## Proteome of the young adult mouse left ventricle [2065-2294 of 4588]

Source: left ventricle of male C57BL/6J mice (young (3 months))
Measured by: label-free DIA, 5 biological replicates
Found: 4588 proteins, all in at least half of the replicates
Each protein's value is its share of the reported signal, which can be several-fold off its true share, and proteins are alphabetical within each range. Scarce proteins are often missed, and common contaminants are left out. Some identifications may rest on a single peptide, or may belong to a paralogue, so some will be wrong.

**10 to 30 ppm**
Aak1 AP2-associated protein kinase 1 [Q3UHJ0]
Aars2 Alanine--tRNA ligase, mitochondrial [Q14CH7]
Acaca Acetyl-CoA carboxylase 1 [Q5SWU9]
Ace Angiotensin-converting enzyme [P09470]
Acin1 Apoptotic chromatin condensation inducer in the nucleus [Q9JIX8]
Actbl2 Beta-actin-like protein 2 [Q8BFZ3]
Actr10 Actin-related protein 10 [Q9QZB7]
Actr3b Actin-related protein 3B [Q641P0]
Adprs ADP-ribosylhydrolase ARH3 [Q8CG72]
Agrn Agrin [A2ASQ1]
Aldh1a1 Aldehyde dehydrogenase 1A1 [P24549]
Aldh1l2 Mitochondrial 10-formyltetrahydrofolate dehydrogenase [Q8K009]
Aldob Fructose-bisphosphate aldolase B [Q91Y97]
Alkbh3 Alpha-ketoglutarate-dependent dioxygenase alkB homolog 3 [Q8K1E6]
Alpl Alkaline phosphatase, tissue-nonspecific isozyme [P09242]
Ank3 Ankyrin-3 [G5E8K5]
Anpep Aminopeptidase N [P97449]
Ap1g1 AP-1 complex subunit gamma-1 [P22892]
Ap3d1 AP-3 complex subunit delta-1 [O54774]
Api5 Apoptosis inhibitor 5 [O35841]
Arfgap2 ADP-ribosylation factor GTPase-activating protein 2 [Q99K28]
Armc10 Armadillo repeat-containing protein 10 [Q9D0L7]
Arpc1a Actin-related protein 2/3 complex subunit 1A [Q9R0Q6]
Atp6v1c1 V-type proton ATPase subunit C 1 [Q9Z1G3]
Atp6v1f V-type proton ATPase subunit F [Q9D1K2]
Atxn2 Ataxin-2 [O70305]
Bak1 Bcl-2 homologous antagonist/killer [O08734]
Bola1 BolA-like protein 1 [Q9D8S9]
Bola2 BolA-like protein 2 [Q8BGS2]
Brcc3dc Lys-63-specific deubiquitinase BRCC36-like [Q7M757]
Brox BRO1 domain-containing protein BROX [Q8K2Q7]
Btf3 Transcription factor BTF3 [Q64152]
Btf3l4 Transcription factor BTF3 homolog 4 [Q9CQH7]
C4b Complement C4-B [P01029]
Cd81 CD81 antigen [P35762]
Cdc5l Cell division cycle 5-like protein [Q6A068]
Chmp2a Charged multivesicular body protein 2a [Q9DB34]
Clasp2 CLIP-associating protein 2 [Q8BRT1]
Clec3b Tetranectin [P43025]
Cnn2 Calponin-2 [Q08093]
Col18a1 Collagen alpha-1(XVIII) chain [P39061]
Cope Coatomer subunit epsilon [O89079]
Coro7 Coronin-7 [Q9D2V7]
Crot Peroxisomal carnitine O-octanoyltransferase [Q9DC50]
Ctsf Cathepsin F [Q9R013]
Ctsz Cathepsin Z [Q9WUU7]
Cul4a Cullin-4A [Q3TCH7]
Cyfip1 Cytoplasmic FMR1-interacting protein 1 [Q7TMB8]
Dag1 Dystroglycan 1 [Q62165]
Dcps m7GpppX diphosphatase [Q9DAR7]
Dcun1d2 DCN1-like protein 2 [Q8BZJ7]
Ddo D-aspartate oxidase [Q922Z0]
Dip2a Disco-interacting protein 2 homolog A [Q8BWT5]
Dnajb11 DnaJ homolog subfamily B member 11 [Q99KV1]
Dnajb6 DnaJ homolog subfamily B member 6 [O54946]
Dnttip2 Deoxynucleotidyltransferase terminal-interacting protein 2 [Q8R2M2]
Dynlt3 Dynein light chain Tctex-type 3 [P56387]
Ears2 Nondiscriminating glutamyl-tRNA synthetase EARS2, mitochondrial [Q9CXJ1]
Edc4 Enhancer of mRNA-decapping protein 4 [Q3UJB9]
Efl1 Elongation factor-like GTPase 1 [Q8C0D5]
Egln1 Egl nine homolog 1 [Q91YE3]
Enpp4 Bis(5'-adenosyl)-triphosphatase enpp4 [Q8BTJ4]
Entpd1 Ectonucleoside triphosphate diphosphohydrolase 1 [P55772]
Epn1 Epsin-1 [Q80VP1]
Erc1 ELKS/Rab6-interacting/CAST family member 1 [Q99MI1]
Esam Endothelial cell-selective adhesion molecule [Q925F2]
F10 Coagulation factor X [O88947]
Fam114a2 Protein FAM114A2 [Q8VE88]
FAM120A Constitutive coactivator of PPAR-gamma-like protein 1 [Q6A0A9]
Fastkd2 FAST kinase domain-containing protein 2, mitochondrial [Q922E6]
Fbxo6 F-box only protein 6 [Q9QZN4]
Fkbp9 Peptidyl-prolyl cis-trans isomerase FKBP9 [Q9Z247]
Fmo5 Flavin-containing monooxygenase 5 [P97872]
Galt Galactose-1-phosphate uridylyltransferase [Q03249]
Gapvd1 GTPase-activating protein and VPS9 domain-containing protein 1 [Q6PAR5]
Gar1 H/ACA ribonucleoprotein complex subunit 1 [Q9CY66]
Gbp6 Guanylate-binding protein 6 [A0A0G2JDV3]
Gca Grancalcin [Q8VC88]
Gcn1 Stalled ribosome sensor GCN1 [E9PVA8]
Ggct Gamma-glutamylcyclotransferase [Q9D7X8]
Gmppb Mannose-1-phosphate guanylyltransferase catalytic subunit beta [Q8BTZ7]
Gnpat Dihydroxyacetone phosphate acyltransferase [P98192]
Gsk3a Glycogen synthase kinase-3 alpha [Q2NL51]
Gstm4 Glutathione S-transferase Mu 4 [Q8R5I6]
Gstt2 Glutathione S-transferase theta-2 [Q61133]
Gstt3 Glutathione S-transferase theta-3 [Q99L20]
Gucy1a1 Guanylate cyclase soluble subunit alpha-1 [Q9ERL9]
Gucy1b1 Guanylate cyclase soluble subunit beta-1 [O54865]
Hdhd3 Haloacid dehalogenase-like hydrolase domain-containing protein 3 [Q9CYW4]
Hipk2 Homeodomain-interacting protein kinase 2 [Q9QZR5]
Homer2 Homer protein homolog 2 [Q9QWW1]
Hs1bp3 HCLS1-binding protein 3 [Q3TC93]
Hspa12a Heat shock 70 kDa protein 12A [Q8K0U4]
Ifi205a Interferon-activable protein 205-A [Q8CGE8]
Isoc2b Isochorismatase domain-containing protein 2B [Q9DCC7]
Itih1 Inter-alpha-trypsin inhibitor heavy chain H1 [Q61702]
Jam2 Junctional adhesion molecule B [Q9JI59]
Kif13a Kinesin-like protein KIF13A [Q9EQW7]
Kif1b Kinesin-like protein KIF1B [Q60575]
Kif1c Kinesin-like protein KIF1C [O35071]
Kpna1 Importin subunit alpha-5 [Q60960]
Lgalsl Galectin-related protein [Q8VED9]
Lims2 LIM and senescent cell antigen-like-containing domain protein 2 [Q91XD2]
Lpin1 Phosphatidate phosphatase LPIN1 [Q91ZP3]
Lrrc39 Leucine-rich repeat-containing protein 39 [Q8BGI7]
Lsm6 U6 snRNA-associated Sm-like protein LSm6 [P62313]
Magt1 Dolichyl-diphosphooligosaccharide--protein glycosyltransferase subunit MAGT1 [Q9CQY5]
Man2c1 Alpha-mannosidase 2C1 [Q91W89]
Map2k6 Dual specificity mitogen-activated protein kinase kinase 6 [P70236]
Map4 Microtubule-associated protein 4 [P27546]
Mkrn2 E3 ubiquitin-protein ligase makorin-2 [Q9ERV1]
Mmrn2 Multimerin-2 [A6H6E2]
Mrc1 Macrophage mannose receptor 1 [Q61830]
Mrpl27 Large ribosomal subunit protein bL27m [Q99N92]
Mrpl33 Large ribosomal subunit protein bL33m [Q9CQP0]
Mrpl34 Large ribosomal subunit protein bL34m [Q99N91]
Mrps7 Small ribosomal subunit protein uS7m [Q80X85]
Mtor Serine/threonine-protein kinase mTOR [Q9JLN9]
Myo1b Unconventional myosin-Ib [P46735]
Naa10 N-alpha-acetyltransferase 10 [Q9QY36]
Naa50 N-alpha-acetyltransferase 50 [Q6PGB6]
Nars2 Asparaginyl-tRNA synthetase [Q8BGV0]
Nckap1 Nck-associated protein 1 [P28660]
Ndrg1 Protein NDRG1 [Q62433]
Nek7 Serine/threonine-protein kinase Nek7 [Q9ES74]
Nisch Nischarin [Q80TM9]
Nln Neurolysin, mitochondrial [Q91YP2]
Nomo1 BOS complex subunit NOMO1 [Q6GQT9]
Nop58 Nucleolar protein 58 [Q6DFW4]
Oga Protein O-GlcNAcase [Q9EQQ9]
Ogfr Opioid growth factor receptor [Q99PG2]
Ogt UDP-N-acetylglucosamine--peptide N-acetylglucosaminyltransferase 110 kDa subunit [Q8CGY8]
Osbpl2 Oxysterol-binding protein-related protein 2 [Q8BX94]
Otud6b Deubiquitinase OTUD6B [Q8K2H2]
P01644 Ig kappa chain V-V region HP R16.7
Paip1 Polyadenylate-binding protein-interacting protein 1 [Q8VE62]
Pbdc1 Protein PBDC1 [Q9D0B6]
Pck2 Phosphoenolpyruvate carboxykinase [GTP], mitochondrial [Q8BH04]
Pcmtd1 Protein-L-isoaspartate O-methyltransferase domain-containing protein 1 [P59913]
Pdcd6 Programmed cell death protein 6 [P12815]
Pde6d Retinal rod rhodopsin-sensitive cGMP 3',5'-cyclic phosphodiesterase subunit delta [O55057]
Pdf Peptide deformylase, mitochondrial [S4R2K0]
Pecam1 Platelet endothelial cell adhesion molecule [Q08481]
Pecr Peroxisomal trans-2-enoyl-CoA reductase [Q99MZ7]
Pex11b Peroxisomal membrane protein 11B [Q9Z210]
Pex16 Peroxisomal membrane protein PEX16 [Q91XC9]
Pgam5 Serine/threonine-protein phosphatase PGAM5, mitochondrial [Q8BX10]
Phka1 Phosphorylase b kinase regulatory subunit alpha, skeletal muscle isoform [P18826]
Phkb Phosphorylase b kinase regulatory subunit beta [Q7TSH2]
Phkg1 Phosphorylase b kinase gamma catalytic chain, skeletal muscle/heart isoform [P07934]
Plekha6 Pleckstrin homology domain-containing family A member 6 [Q7TQG1]
Postn Periostin [Q62009]
Ppie Peptidyl-prolyl cis-trans isomerase E [Q9QZH3]
Ppih Peptidyl-prolyl cis-trans isomerase H [Q9D868]
Ppp1r13l RelA-associated inhibitor [Q5I1X5]
Ppp1r14c Protein phosphatase 1 regulatory subunit 14C [Q8R4S0]
Ppp6c Serine/threonine-protein phosphatase 6 catalytic subunit [Q9CQR6]
Pptc7 Protein phosphatase PTC7 homolog [Q6NVE9]
Prkra Interferon-inducible double-stranded RNA-dependent protein kinase activator A [Q9WTX2]
Prpf8 Pre-mRNA-processing-splicing factor 8 [Q99PV0]
Psmb1 Proteasome subunit beta type-1 [O09061]
Psmb4 Proteasome subunit beta type-4 [P99026]
Psmb8 Proteasome subunit beta type-8 [P28063]
Psme4 Proteasome activator complex subunit 4 [Q5SSW2]
Psmg1 Proteasome assembly chaperone 1 [Q9JK23]
Ptgis Prostacyclin synthase [O35074]
Ptrhd1 Putative peptidyl-tRNA hydrolase PTRHD1 [D3Z4S3]
Purb Transcriptional regulator protein Pur-beta [O35295]
Q0VG49 Uncharacterized protein C15orf61 homolog
Q91V76 Ester hydrolase C11orf54 homolog
Q9CWB7 Glutaredoxin-like protein C5orf63 homolog
Rab11fip5 Rab11 family-interacting protein 5 [Q8R361]
Rab3d Ras-related protein Rab-3D [P35276]
Rbm14 RNA-binding protein 14 [Q8C2Q3]
Rbm39 RNA-binding protein 39 [Q8VH51]
Rbmxl1 RNA binding motif protein, X-linked-like-1 [Q91VM5]
Rilpl1 RILP-like protein 1 [Q9JJC6]
Rmnd1 Required for meiotic nuclear division protein 1 homolog [Q8CI78]
Rpl35a Large ribosomal subunit protein eL33 [O55142]
Rplp2 Large ribosomal subunit protein P2 [P99027]
Rps6ka3 Ribosomal protein S6 kinase alpha-3 [P18654]
Rragc Ras-related GTP-binding protein C [Q99K70]
RtcA RNA 3'-terminal phosphate cyclase [Q9D7H3]
Rufy1 RUN and FYVE domain-containing protein 1 [Q8BIJ7]
Rwdd1 RWD domain-containing protein 1 [Q9CQK7]
S100a4 Protein S100-A4 [P07091]
Sae1 SUMO-activating enzyme subunit 1 [Q9R1T2]
Sarnp SAP domain-containing ribonucleoprotein [Q9D1J3]
Sdhaf2 Succinate dehydrogenase assembly factor 2, mitochondrial [Q8C6I2]
Serpinf2 Alpha-2-antiplasmin [Q61247]
Setd3 Actin-histidine N-methyltransferase [Q91WC0]
Sirt4 NAD-dependent protein lipoamidase sirtuin-4, mitochondrial [Q8R216]
Slc12a4 Solute carrier family 12 member 4 [Q9JIS8]
Slc25a35 Solute carrier family 25 member 35 [Q5SWT3]
Slc6a2 Sodium-dependent noradrenaline transporter [O55192]
Smap2 Stromal membrane-associated protein 2 [Q7TN29]
Smarca5 SWI/SNF-related matrix-associated actin-dependent regulator of chromatin subfamily A member 5 [Q91ZW3]
Smarcc2 SWI/SNF complex subunit SMARCC2 [Q6PDG5]
Smc1a Structural maintenance of chromosomes protein 1A [Q9CU62]
Smim12 Small integral membrane protein 12 [Q78RX3]
Smpdl3a Cyclic GMP-AMP phosphodiesterase SMPDL3A [P70158]
Smtn Smoothelin [Q921U8]
Smyd2 N-lysine methyltransferase SMYD2 [Q8R5A0]
Snrnp200 U5 small nuclear ribonucleoprotein 200 kDa helicase [Q6P4T2]
Snx12 Sorting nexin-12 [O70493]
Srrt Serrate RNA effector molecule homolog [Q99MR6]
Srsf4 Serine/arginine-rich splicing factor 4 [Q8VE97]
Stxbp1 Syntaxin-binding protein 1 [O08599]
Sub1 Activated RNA polymerase II transcriptional coactivator p15 [P11031]
Sync Syncoilin [Q9EPM5]
Tacc2 Transforming acidic coiled-coil-containing protein 2 [Q9JJG0]
Tamm41 Phosphatidate cytidylyltransferase, mitochondrial [Q3TUH1]
Tatdn1 Deoxyribonuclease TATDN1 [Q6P8M1]
Tbl2 Transducin beta-like protein 2 [Q9R099]
Tcp11l2 T-complex protein 11-like protein 2 [Q8K1H7]
Terf2ip Telomeric repeat-binding factor 2-interacting protein 1 [Q91VL8]
Thnsl2 Threonine synthase-like 2 [Q80W22]
Tkt Transketolase [P40142]
Tmem141 Transmembrane protein 141 [A2AJB2]
Tmem50b Transmembrane protein 50B [Q9D1X9]
Tmod3 Tropomodulin-3 [Q9JHJ0]
Tomm40l Mitochondrial import receptor subunit TOM40B [Q9CZR3]
Trabd TraB domain-containing protein [Q99JY4]
Ttll12 Tubulin--tyrosine ligase-like protein 12 [Q3UDE2]
Tubg1 Tubulin gamma-1 chain [P83887]
Txndc9 Thioredoxin domain-containing protein 9 [Q9CQ79]
Ube2z Ubiquitin-conjugating enzyme E2 Z [Q3UE37]
Ubr3 E3 ubiquitin-protein ligase UBR3 [Q5U430]
Uchl3 Ubiquitin carboxyl-terminal hydrolase isozyme L3 [Q9JKB1]
Xpo5 Exportin-5 [Q924C1]